**fusA (Elongation factor G), Campylobacter jejuni**

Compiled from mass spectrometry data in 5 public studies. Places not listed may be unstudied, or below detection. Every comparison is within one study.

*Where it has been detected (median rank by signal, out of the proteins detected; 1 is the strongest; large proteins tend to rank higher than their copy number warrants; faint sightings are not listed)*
cultured cells — #18 of 1100 (3 studies, 11 to 19)
cultured cells (Campylobacter jejuni with Lactococcus lactis) — #59 of 170 (1 study)

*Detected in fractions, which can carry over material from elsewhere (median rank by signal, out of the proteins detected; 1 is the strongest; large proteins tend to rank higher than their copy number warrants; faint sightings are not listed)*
cultured cells, periplasm — #30 of 330 (1 study)